# BHLH140, Transcription factor bHLH140 in Arabidopsis thaliana [Q9M041]

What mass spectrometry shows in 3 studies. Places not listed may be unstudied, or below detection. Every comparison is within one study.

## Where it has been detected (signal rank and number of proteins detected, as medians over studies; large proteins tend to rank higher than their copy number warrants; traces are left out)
• seedling — #3000 of 5800 (1 study)
• seed — #4500 of 7800 (1 study)

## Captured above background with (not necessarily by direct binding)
• pull-downs with beads from nucleoplasmic protein extract of Arabidopsis thaliana; AtGRP7 RNA-bait pull-down vs empty beads: 2.7x (n=4)